Saccharomyces cerevisiae RAD14, DNA repair protein RAD14

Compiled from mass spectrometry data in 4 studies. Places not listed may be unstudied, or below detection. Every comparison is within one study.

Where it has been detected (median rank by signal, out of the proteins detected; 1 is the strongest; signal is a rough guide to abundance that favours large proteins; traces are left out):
cultured cells | no. 2100 of 3500 (3 studies, 1400 to 3000)

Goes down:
nitrogen limitation (C/N 30) vs carbon limitation — Saccharomyces cerevisiae chemostat cultures at dilution rate 0.2 per hour — 1.4-fold (n=2)
nitrogen limitation (C/N 50) vs carbon limitation — Saccharomyces cerevisiae chemostat cultures at dilution rate 0.2 per hour — 1.5-fold (n=2)